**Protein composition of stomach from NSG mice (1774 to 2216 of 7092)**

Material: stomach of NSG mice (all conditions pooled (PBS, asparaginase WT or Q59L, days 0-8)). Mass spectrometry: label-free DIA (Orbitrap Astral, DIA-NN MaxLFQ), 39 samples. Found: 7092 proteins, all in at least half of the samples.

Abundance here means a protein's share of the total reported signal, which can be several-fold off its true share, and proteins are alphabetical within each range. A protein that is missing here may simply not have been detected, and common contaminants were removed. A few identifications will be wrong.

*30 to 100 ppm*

| gene | name |
| --- | --- |
| Aarsd1 | Alanyl-tRNA editing protein Aarsd1 |
| Abcf2 | ATP-binding cassette sub-family F member 2 |
| Abhd12 | Lysophosphatidylserine lipase ABHD12 |
| Ablim1 | Actin-binding LIM protein 1 |
| Acaca | Acetyl-CoA carboxylase 1 |
| Acacb | Acetyl-CoA carboxylase 2 |
| Acad12 | Acyl-Coenzyme A dehydrogenase family, member 12 |
| Acsf3 | Malonate--CoA ligase ACSF3, mitochondrial |
| Acsl5 | Long-chain-fatty-acid--CoA ligase 5 |
| Actbl2 | Beta-actin-like protein 2 |
| Actl6a | Actin-like protein 6A |
| Acyp1 | Acylphosphatase-1 |
| Ado | 2-aminoethanethiol dioxygenase |
| Agk | Acylglycerol kinase, mitochondrial |
| Agl | Glycogen debranching enzyme |
| Agpat3 | 1-acyl-sn-glycerol-3-phosphate acyltransferase gamma |
| Aldh16a1 | Aldehyde dehydrogenase family 16 member A1 |
| Aldh5a1 | Succinate-semialdehyde dehydrogenase, mitochondrial |
| Anp32e | Acidic leucine-rich nuclear phosphoprotein 32 family member E |
| Ap3s1 | AP-3 complex subunit sigma-1 |
| Apcs | Serum amyloid P-component |
| Apoa2 | Apolipoprotein A-II |
| Apoh | Beta-2-glycoprotein 1 |
| Appl1 | DCC-interacting protein 13-alpha |
| Arfgef2 | Brefeldin A-inhibited guanine nucleotide-exchange protein 2 |
| Arhgap29 | Rho GTPase-activating protein 29 |
| Armc1 | Armadillo repeat-containing protein 1 |
| Arpin | Arpin |
| Arpp19 | cAMP-regulated phosphoprotein 19 |
| Atad1 | Outer mitochondrial transmembrane helix translocase |
| Atg3 | Ubiquitin-like-conjugating enzyme ATG3 |
| Atl3 | Atlastin-3 |
| Atp13a1 | Endoplasmic reticulum transmembrane helix translocase |
| Atp1a2 | Sodium/potassium-transporting ATPase subunit alpha-2 |
| Atp6ap1 | V-type proton ATPase subunit S1 |
| Atp6ap2 | Renin receptor |
| Atp6v1c1 | V-type proton ATPase subunit C 1 |
| Atp6v1d | V-type proton ATPase subunit D |
| Atp6v1f | V-type proton ATPase subunit F |
| B3gnt3 | N-acetyllactosaminide beta-1,3-N-acetylglucosaminyltransferase 3 |
| Baiap2 | BAR/IMD domain-containing adapter protein 2 |
| Bcas1 | Breast carcinoma-amplified sequence 1 homolog |
| Bcl2l13 | Bcl-2-like protein 13 |
| Bnip1 | Vesicle transport protein SEC20 |
| Bola1 | BolA-like protein 1 |
| Bola2 | BolA-like protein 2 |
| Ca1 | Carbonic anhydrase 1 |
| Cacybp | Calcyclin-binding protein |
| Camk1 | Calcium/calmodulin-dependent protein kinase type 1 |
| Camk2g | Calcium/calmodulin-dependent protein kinase type II subunit gamma |
| Capg | Macrophage-capping protein |
| Cartpt | Cocaine- and amphetamine-regulated transcript protein |
| Cav2 | Caveolin-2 |
| Cbr4 | 3-oxoacyl-[acyl-carrier-protein] reductase |
| Cc2d1b | Coiled-coil and C2 domain-containing protein 1B |
| Ccar2 | Cell cycle and apoptosis regulator protein 2 |
| Cd109 | CD109 antigen |
| Cd151 | CD151 antigen |
| Cdc42bpa | Serine/threonine-protein kinase MRCK alpha |
| Cdc42bpb | Serine/threonine-protein kinase MRCK beta |
| Cds2 | Phosphatidate cytidylyltransferase 2 |
| Cgn | Cingulin |
| Chd4 | Chromodomain-helicase-DNA-binding protein 4 |
| Chga | Chromogranin-A |
| Chm | Rab proteins geranylgeranyltransferase component A 1 |
| Cirbp | Cold-inducible RNA-binding protein |
| Ckap5 | Cytoskeleton-associated protein 5 |
| Clns1a | Methylosome subunit pICln |
| Clpb | Mitochondrial disaggregase |
| Cluh | Clustered mitochondria protein homolog |
| Cmas | N-acylneuraminate cytidylyltransferase |
| Cmpk2 | UMP-CMP kinase 2, mitochondrial |
| Cntln | Centlein |
| Col5a1 | Collagen alpha-1(V) chain |
| Coq9 | Ubiquinone biosynthesis protein COQ9, mitochondrial |
| Coro1b | Coronin-1B |
| Creg1 | Protein CREG1 |
| Cryz | Quinone oxidoreductase |
| Cspg4 | Chondroitin sulfate proteoglycan 4 |
| Ctbp1 | C-terminal-binding protein 1 |
| Ctbp2 | C-terminal-binding protein 2 |
| Cth | Cystathionine gamma-lyase |
| Ctnnbl1 | Beta-catenin-like protein 1 |
| Ctps1 | CTP synthase 1 |
| Ctsl | Procathepsin L |
| Ctsz | Cathepsin Z |
| Cul2 | Cullin-2 |
| Cul5 | Cullin-5 |
| Cxadr | Coxsackievirus and adenovirus receptor homolog |
| Cyth1 | Cytohesin-1 |
| Dcakd | Dephospho-CoA kinase domain-containing protein |
| Dctn3 | Dynactin subunit 3 |
| Ddc | Aromatic-L-amino-acid decarboxylase |
| Ddx49 | Probable ATP-dependent RNA helicase DDX49 |
| Dera | Deoxyribose-phosphate aldolase |
| Dhfr | Dihydrofolate reductase |
| Dhrs7b | Dehydrogenase/reductase SDR family member 7B |
| Diaph1 | Protein diaphanous homolog 1 |
| Dip2c | Disco interacting protein 2 homolog C |
| Dmpk | Myotonin-protein kinase |
| Dnaja1 | DnaJ homolog subfamily A member 1 |
| Dnajb1 | DnaJ homolog subfamily B member 1 |
| Dnajc10 | DnaJ homolog subfamily C member 10 |
| Dnm1 | Dynamin-1 |
| Dop1b | Protein DOP1B |
| Drg2 | Developmentally-regulated GTP-binding protein 2 |
| Dtd1 | D-aminoacyl-tRNA deacylase 1 |
| Echdc2 | Enoyl-CoA hydratase domain-containing protein 2, mitochondrial |
| Eea1 | Early endosome antigen 1 |
| Eif2a | Eukaryotic translation initiation factor 2A |
| Eml4 | Echinoderm microtubule-associated protein-like 4 |
| Eno2 | Gamma-enolase |
| Enoph1 | Enolase-phosphatase E1 |
| Enpep | Glutamyl aminopeptidase |
| Epb41l1 | Band 4.1-like protein 1 |
| Epn1 | Epsin-1 |
| Eps15 | Epidermal growth factor receptor substrate 15 |
| Eps8 | Epidermal growth factor receptor kinase substrate 8 |
| Eps8l1 | Epidermal growth factor receptor kinase substrate 8-like protein 1 |
| Erap1 | Endoplasmic reticulum aminopeptidase 1 |
| Erlin1 | Erlin-1 |
| Exoc7 | Exocyst complex component 7 |
| F2 | Prothrombin |
| Fa2h | Fatty acid 2-hydroxylase |
| Fahd1 | Oxaloacetate tautomerase FAHD1, mitochondrial |
| Fam3c | Protein FAM3C |
| Fam98b | Protein FAM98B |
| Farp1 | FERM, ARHGEF and pleckstrin domain-containing protein 1 |
| Fdxr | NADPH:adrenodoxin oxidoreductase, mitochondrial |
| Fech | Ferrochelatase, mitochondrial |
| Fgfbp1 | Fibroblast growth factor-binding protein 1 |
| Filip1l | Filamin A-interacting protein 1-like |
| Fkbp5 | Peptidyl-prolyl cis-trans isomerase FKBP5 |
| Fkbp9 | Peptidyl-prolyl cis-trans isomerase FKBP9 |
| Flot2 | Flotillin-2 |
| Fnbp1 | Formin-binding protein 1 |
| Fnta | Protein farnesyltransferase/geranylgeranyltransferase type-1 subunit alpha |
| Fubp3 | Far upstream element (FUSE) binding protein 3 |
| Fuca1 | Tissue alpha-L-fucosidase |
| Gak | Cyclin-G-associated kinase |
| Galnt12 | Polypeptide N-acetylgalactosaminyltransferase 12 |
| Galnt3 | Polypeptide N-acetylgalactosaminyltransferase 3 |
| Galnt4 | Polypeptide N-acetylgalactosaminyltransferase 4 |
| Gatd1 | Glutamine amidotransferase-like class 1 domain-containing protein 1 |
| Gbp2 | Guanylate-binding protein 2 |
| Gcc2 | GRIP and coiled-coil domain-containing protein 2 |
| Gda | Guanine deaminase |
| Gfm1 | Elongation factor G, mitochondrial |
| Ggt5 | Glutathione hydrolase 5 proenzyme |
| Gipc2 | PDZ domain-containing protein GIPC2 |
| Gjb1 | Gap junction beta-1 protein |
| Glyr1 | Cytokine-like nuclear factor N-PAC |
| Gmppa | Mannose-1-phosphate guanylyltransferase regulatory subunit alpha |
| Gmpr | GMP reductase 1 |
| Gnl1 | Guanine nucleotide-binding protein-like 1 |
| Gnpda2 | Glucosamine-6-phosphate deaminase 2 |
| Golga2 | Golgin subfamily A member 2 |
| Golga4 | Golgin subfamily A member 4 |
| Gps1 | COP9 signalosome complex subunit 1 |
| Gpx2 | Glutathione peroxidase 2 |
| Gsdmc | Gasdermin-C |
| Gstm3 | Glutathione S-transferase Mu 3 |
| Gtpbp1 | GTP-binding protein 1 |
| H2-Q10 | H-2 class I histocompatibility antigen, Q10 alpha chain |
| H3-5/H3c1/H3c2/… | Histone H3.3C |
| Hars2 | Histidine--tRNA ligase, mitochondrial |
| Hexb | Beta-hexosaminidase subunit beta |
| Hgs | Hepatocyte growth factor-regulated tyrosine kinase substrate |
| Hnrnpab | Heterogeneous nuclear ribonucleoprotein A/B |
| Hras | GTPase HRas |
| Hsdl1 | Inactive hydroxysteroid dehydrogenase-like protein 1 |
| Hspa12b | Heat shock 70 kDa protein 12B |
| Hspa4l | Heat shock 70 kDa protein 4L |
| Htra2 | Serine protease HTRA2, mitochondrial |
| Iah1 | Isoamyl acetate-hydrolyzing esterase 1 homolog |
| Idi1 | Isopentenyl-diphosphate Delta-isomerase 1 |
| Impa2 | Inositol monophosphatase 2 |
| Isyna1 | Inositol-3-phosphate synthase 1 |
| Itga3 | Integrin alpha-3 |
| Itga6 | Integrin alpha-6 |
| Itgb4 | Integrin beta-4 |
| Itih4 | Inter alpha-trypsin inhibitor, heavy chain 4 |
| Itm2b | Integral membrane protein 2B |
| Itpr1 | Inositol 1,4,5-trisphosphate-gated calcium channel ITPR1 |
| Itpr3 | Inositol 1,4,5-trisphosphate-gated calcium channel ITPR3 |
| Kdm1a | Lysine-specific histone demethylase 1A |
| Kdsr | 3-ketodihydrosphingosine reductase |
| Kif1c | Kinesin-like protein KIF1C |
| Kif4 | Chromosome-associated kinesin KIF4 |
| Ktn1 | Kinectin |
| Lamtor1 | Ragulator complex protein LAMTOR1 |
| Lars2 | Probable leucine--tRNA ligase, mitochondrial |
| Ldlr | Low-density lipoprotein receptor |
| Lipa | Lysosomal acid lipase/cholesteryl ester hydrolase |
| Llgl2 | LLGL scribble cell polarity complex component 2 |
| Lman2l | VIP36-like protein |
| Lpcat3 | Lysophospholipid acyltransferase 5 |
| Lrba | Lipopolysaccharide-responsive and beige-like anchor protein |
| Lrrc40 | Leucine-rich repeat-containing protein 40 |
| Lrrc47 | Leucine-rich repeat-containing protein 47 |
| Lrrfip1 | Leucine-rich repeat flightless-interacting protein 1 |
| Lsm4 | U6 snRNA-associated Sm-like protein LSm4 |
| Ltbp4 | Latent-transforming growth factor beta-binding protein 4 |
| Luc7l2 | Putative RNA-binding protein Luc7-like 2 |
| M6pr | Cation-dependent mannose-6-phosphate receptor |
| Macrod1 | ADP-ribose glycohydrolase MACROD1 |
| Map1s | Microtubule-associated protein 1S |
| Map2k1 | Dual specificity mitogen-activated protein kinase kinase 1 |
| Map3k20 | Mitogen-activated protein kinase kinase kinase 20 |
| Mark2 | Serine/threonine-protein kinase MARK2 |
| Matr3 | Matrin-3 |
| Mavs | Mitochondrial antiviral-signaling protein |
| Mcee | Methylmalonyl-CoA epimerase, mitochondrial |
| Me3 | NADP-dependent malic enzyme, mitochondrial |
| Mecp2 | Methyl-CpG-binding protein 2 |
| Mesd | LRP chaperone MESD |
| Metap2 | Methionine aminopeptidase 2 |
| Mgst1 | Microsomal glutathione S-transferase 1 |
| Mindy1 | Ubiquitin carboxyl-terminal hydrolase MINDY-1 |
| Mmaa | Methylmalonic aciduria type A homolog, mitochondrial |
| Mms19 | MMS19 nucleotide excision repair protein homolog |
| Mocs3 | Adenylyltransferase and sulfurtransferase MOCS3 |
| Mogat1 | 2-acylglycerol O-acyltransferase 1 |
| Mpc2 | Mitochondrial pyruvate carrier 2 |
| Mpp1 | 55 kDa erythrocyte membrane protein |
| Mprip | Myosin phosphatase Rho-interacting protein |
| Mrps24 | Small ribosomal subunit protein uS3m |
| Msh2 | DNA mismatch repair protein Msh2 |
| Msrb3 | Methionine-R-sulfoxide reductase B3, mitochondrial |
| Mta2 | Metastasis-associated protein MTA2 |
| Mtch1 | Mitochondrial carrier homolog 1 |
| Mtx2 | Metaxin-2 |
| Muc1 | Mucin-1 |
| Muc6 | Mucin-6 |
| Mxra8 | Matrix remodeling-associated protein 8 |
| Myo1a | Unconventional myosin-Ia |
| Naa50 | N-alpha-acetyltransferase 50 |
| Nagk | N-acetyl-D-glucosamine kinase |
| Naip1 | Baculoviral IAP repeat-containing protein 1a |
| Ncald | Neurocalcin-delta |
| Ncam1 | Neural cell adhesion molecule 1 |
| Ncbp1 | Nuclear cap-binding protein subunit 1 |
| Ndrg2 | Protein NDRG2 |
| Ndrg3 | Protein NDRG3 |
| Ndufaf4 | NADH dehydrogenase [ubiquinone] 1 alpha subcomplex assembly factor 4 |
| Nif3l1 | NIF3-like protein 1 |
| Nit1 | Deaminated glutathione amidase |
| Nit2 | Omega-amidase NIT2 |
| Nkapd1 | NKAP domain containing 1 |
| Nmral1 | NmrA-like family domain-containing protein 1 |
| Noc4l | Nucleolar complex protein 4 homolog |
| Npl | N-acetylneuraminate lyase |
| Nrdc | Nardilysin |
| Nudcd1 | NudC domain-containing protein 1 |
| Nudcd2 | NudC domain-containing protein 2 |
| Nudt21 | Cleavage and polyadenylation specificity factor subunit 5 |
| Nudt5 | ADP-sugar pyrophosphatase |
| Nup155 | Nuclear pore complex protein Nup155 |
| Nup205 | Nucleoporin 205 |
| Nup88 | Nuclear pore complex protein Nup88 |
| Nup98 | Nuclear pore complex protein Nup98-Nup96 |
| Ocln | Occludin |
| Oxa1l | Mitochondrial inner membrane protein OXA1L |
| Pabpc4 | Polyadenylate-binding protein |
| Pabpn1 | Polyadenylate-binding protein 2 |
| Pacsin3 | Protein kinase C and casein kinase II substrate protein 3 |
| Pbdc1 | Protein PBDC1 |
| Pbld2 | Phenazine biosynthesis-like domain-containing protein 2 |
| Pcbd2 | Pterin-4-alpha-carbinolamine dehydratase 2 |
| Pdcd6 | Programmed cell death protein 6 |
| Pdia5 | Protein disulfide-isomerase A5 |
| Pdk1 | [Pyruvate dehydrogenase (acetyl-transferring)] kinase isozyme 1, mitochondrial |
| Pecam1 | Platelet endothelial cell adhesion molecule |
| Pepd | Xaa-Pro dipeptidase |
| Pgap1 | GPI inositol-deacylase |
| Pi4ka | Phosphatidylinositol 4-kinase alpha |
| Picalm | Phosphatidylinositol-binding clathrin assembly protein |
| Pigs | GPI-anchor transamidase component PIGS |
| Pik3c3 | Phosphatidylinositol 3-kinase catalytic subunit type 3 |
| Pin1 | Peptidyl-prolyl cis-trans isomerase NIMA-interacting 1 |
| Pip4k2a | Phosphatidylinositol 5-phosphate 4-kinase type-2 alpha |
| Pip4k2c | Phosphatidylinositol 5-phosphate 4-kinase type-2 gamma |
| Pitpnb | Phosphatidylinositol transfer protein beta isoform |
| Pitpnc1 | Cytoplasmic phosphatidylinositol transfer protein 1 |
| Pitrm1 | Presequence protease, mitochondrial |
| Pkp3 | Plakophilin-3 |
| Pla2g4a | Cytosolic phospholipase A2 |
| Plcb3 | 1-phosphatidylinositol 4,5-bisphosphate phosphodiesterase beta-3 |
| Plg | Plasminogen |
| Plpp3 | Phospholipid phosphatase 3 |
| Plvap | Plasmalemma vesicle-associated protein |
| Plxnb2 | Plexin-B2 |
| Pnn | Pinin |
| Pnpt1 | Polyribonucleotide nucleotidyltransferase 1, mitochondrial |
| Pof1b | Protein POF1B |
| Poldip2 | Polymerase delta-interacting protein 2 |
| Polr1d | DNA-directed RNA polymerases I and III subunit RPAC2 |
| Ppcs | Phosphopantothenate--cysteine ligase |
| Ppic | Peptidyl-prolyl cis-trans isomerase C |
| Ppp2r5a | Serine/threonine-protein phosphatase 2A 56 kDa regulatory subunit alpha isoform |
| Ppp2r5d | Serine/threonine-protein phosphatase 2A 56 kDa regulatory subunit |
| Ppp6r1 | Serine/threonine-protein phosphatase 6 regulatory subunit 1 |
| Ppt1 | Palmitoyl-protein thioesterase 1 |
| Prpf6 | Pre-mRNA-processing factor 6 |
| Prpsap1 | Phosphoribosyl pyrophosphate synthase-associated protein 1 |
| Psip1 | PC4 and SFRS1-interacting protein |
| Psmb8 | Proteasome subunit beta type-8 |
| Psmd4 | 26S proteasome non-ATPase regulatory subunit 4 |
| Psmd9 | 26S proteasome non-ATPase regulatory subunit 9 |
| Ptgfrn | Prostaglandin F2 receptor negative regulator |
| Rab3a | Ras-related protein Rab-3A |
| Rab4b | Ras-related protein Rab-4B |
| Rabgap1 | Rab GTPase-activating protein 1 |
| Rad23a | UV excision repair protein RAD23 homolog A |
| Raly | RNA-binding protein Raly |
| Rbm14 | RNA-binding protein 14 |
| Rbm25 | RNA-binding protein 25 |
| Rbp1 | Retinol-binding protein 1 |
| Rcc1 | Regulator of chromosome condensation |
| Rcc2 | Protein RCC2 |
| Rdh11 | Retinol dehydrogenase 11 |
| Rdh13 | Retinol dehydrogenase 13 |
| Rdh14 | Retinol dehydrogenase 14 |
| Rgs10 | Regulator of G-protein signaling 10 |
| Rhoa | Transforming protein RhoA |
| Rhot2 | Mitochondrial Rho GTPase 2 |
| Rmdn3 | Regulator of microtubule dynamics protein 3 |
| Rnf213 | E3 ubiquitin-protein ligase RNF213 |
| Rock2 | Rho-associated protein kinase 2 |
| Rpl19 | Large ribosomal subunit protein eL19 |
| Rpp30 | Ribonuclease P protein subunit p30 |
| Rps27l | Small ribosomal subunit protein eS27-like |
| Rps6ka1 | Ribosomal protein S6 kinase alpha-1 |
| Rptn | Repetin |
| Rraga | Ras-related GTP-binding protein A |
| Rras2 | Ras-related protein R-Ras2 |
| Rufy1 | RUN and FYVE domain-containing protein 1 |
| Sacs | Sacsin |
| Sap30bp | SAP30-binding protein |
| Sart3 | Spliceosome associated factor 3, U4/U6 recycling protein |
| Scly | Selenocysteine lyase |
| Sco1 | Protein SCO1 homolog, mitochondrial |
| Scrib | Protein scribble homolog |
| Sdcbp | Syntenin-1 |
| Sdf2l1 | Stromal cell-derived factor 2-like protein 1 |
| Sec11c | Signal peptidase complex catalytic subunit SEC11C |
| Sec23ip | SEC23-interacting protein |
| Sephs1 | Selenide, water dikinase 1 |
| Serpinb3a | Serine (or cysteine) peptidase inhibitor, clade B (ovalbumin), member 3A |
| Serpinb3c | Serpin B10 |
| Serpinb9 | Leukocyte elastase inhibitor |
| Serpinc1 | Antithrombin-III |
| Serpine2 | Glia-derived nexin |
| Serpinf1 | Pigment epithelium-derived factor |
| Setd3 | Actin-histidine N-methyltransferase |
| Sf3a3 | Splicing factor 3A subunit 3 |
| Sf3b6 | Splicing factor 3B subunit 6 |
| Sgce | Epsilon-sarcoglycan |
| Sgpl1 | Sphingosine-1-phosphate lyase 1 |
| Sgpp1 | Sphingosine-1-phosphate phosphatase 1 |
| Sh3glb1 | Endophilin-B1 |
| Shtn1 | Shootin-1 |
| Sirt2 | NAD-dependent protein deacetylase sirtuin-2 |
| Slc12a7 | Solute carrier family 12 member 7 |
| Slc16a1 | Monocarboxylate transporter 1 |
| Slc25a20 | Mitochondrial carnitine/acylcarnitine carrier protein |
| Slc26a9 | Solute carrier family 26 member 9 |
| Slc2a4 | Solute carrier family 2, facilitated glucose transporter member 4 |
| Smarca4 | SWI/SNF-related matrix-associated actin-dependent regulator of chromatin subfamily A member 4 |
| Smarcd2 | SWI/SNF-related matrix-associated actin-dependent regulator of chromatin subfamily D member 2 |
| Smndc1 | Survival of motor neuron-related-splicing factor 30 |
| Sncg | Gamma-synuclein |
| Snf8 | Vacuolar-sorting protein SNF8 |
| Snx12 | Sorting nexin-12 |
| Snx27 | Sorting nexin-27 |
| Sod3 | Extracellular superoxide dismutase [Cu-Zn] |
| Son | Protein SON |
| Spint2 | Kunitz-type protease inhibitor 2 |
| Spryd4 | SPRY domain-containing protein 4 |
| Src | Proto-oncogene tyrosine-protein kinase Src |
| Srp54 | Signal recognition particle subunit SRP54 |
| Srp72 | Signal recognition particle subunit SRP72 |
| Srpra | Signal recognition particle receptor subunit alpha |
| Srprb | Signal recognition particle receptor subunit beta |
| Srrt | Serrate RNA effector molecule homolog |
| Srsf2 | Serine/arginine-rich splicing factor 2 |
| Srsf4 | Serine/arginine-rich splicing factor 4 |
| Ssrp1 | FACT complex subunit SSRP1 |
| Stat3 | Signal transducer and activator of transcription 3 |
| Steap3 | Metalloreductase STEAP3 |
| Stk24 | Serine/threonine-protein kinase 24 |
| Stk25 | Serine/threonine-protein kinase 25 |
| Stom | Stomatin |
| Stxbp3 | Syntaxin-binding protein 3 |
| Sugt1 | Protein SGT1 homolog |
| Suox | Sulfite oxidase, mitochondrial |
| Syn1 | Synapsin-1 |
| Synpo | Synaptopodin |
| Sytl1 | Synaptotagmin-like protein 1 |
| Tac1 | Protachykinin-1 |
| Taco1 | Translational activator of cytochrome c oxidase 1 |
| Tbca | Tubulin-specific chaperone A |
| Tbrg4 | FAST kinase domain-containing protein 4 |
| Tcaf2 | TRPM8 channel-associated factor 2 |
| Tha1 | L-threonine aldolase |
| Tial1 | Nucleolysin TIAR |
| Timm21 | Mitochondrial import inner membrane translocase subunit Tim21 |
| Tm9sf3 | Transmembrane 9 superfamily member 3 |
| Tmed7 | Transmembrane emp24 domain-containing protein 7 |
| Tmem33 | Transmembrane protein 33 |
| Tmlhe | Trimethyllysine dioxygenase, mitochondrial |
| Tmx4 | Thioredoxin-related transmembrane protein 4 |
| Tns3 | Tensin-3 |
| Tollip | Toll-interacting protein |
| Top1 | DNA topoisomerase 1 |
| Top2b | DNA topoisomerase 2-beta |
| Tpr | Nucleoprotein TPR |
| Trim16 | Tripartite motif-containing protein 16 |
| Trim29 | Tripartite motif-containing protein 29 |
| Trim3 | Tripartite motif-containing protein 3 |
| Tsg101 | Tumor susceptibility gene 101 protein |
| Txndc12 | Thioredoxin domain-containing protein 12 |
| Uaca | Uveal autoantigen with coiled-coil domains and ankyrin repeats |
| Uba5 | Ubiquitin-like modifier-activating enzyme 5 |
| Ubap2l | Ubiquitin-associated protein 2-like |
| Ubqln1 | Ubiquilin-1 |
| Ubr4 | E3 ubiquitin-protein ligase UBR4 |
| Uchl5 | Ubiquitin carboxyl-terminal hydrolase isozyme L5 |
| Urod | Uroporphyrinogen decarboxylase |
| Usp15 | Ubiquitin carboxyl-terminal hydrolase 15 |
| Usp7 | Ubiquitin carboxyl-terminal hydrolase 7 |
| Vma21 | Vacuolar ATPase assembly integral membrane protein Vma21 |
| Vps29 | Vacuolar protein sorting-associated protein 29 |
| Vps36 | Vacuolar protein-sorting-associated protein 36 |
| Wbp2 | WW domain-binding protein 2 |
| Wdr12 | Ribosome biogenesis protein WDR12 |
| Wdr7 | WD repeat-containing protein 7 |
| Xpo1 | Exportin-1 |
| Xpo7 | Exportin-7 |
| Xrcc5 | X-ray repair cross-complementing protein 5 |
| Xrcc6 | X-ray repair cross-complementing protein 6 |
| Ythdf3 | YTH domain-containing family protein 3 |
| Zfp947 | Predicted gene, EG210853 |